Title: Francisella tularensis sucC, Succinate--CoA ligase [ADP-forming] subunit beta

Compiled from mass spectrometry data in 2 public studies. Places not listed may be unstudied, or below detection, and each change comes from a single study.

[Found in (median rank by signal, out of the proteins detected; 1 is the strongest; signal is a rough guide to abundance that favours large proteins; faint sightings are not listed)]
• cultured cells  rank 10 of 1300 (1 study)

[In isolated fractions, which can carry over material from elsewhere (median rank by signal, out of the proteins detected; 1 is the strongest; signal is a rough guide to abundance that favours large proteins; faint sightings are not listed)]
• cultured cells, membranes  rank 190 of 1100 (1 study)

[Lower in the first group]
• membrane-enriched fraction of Francisella tularensis subsp. novicida U112 cultures | lpxD1 null mutant vs wild type, both at 18 °C | 2.1× (n=3)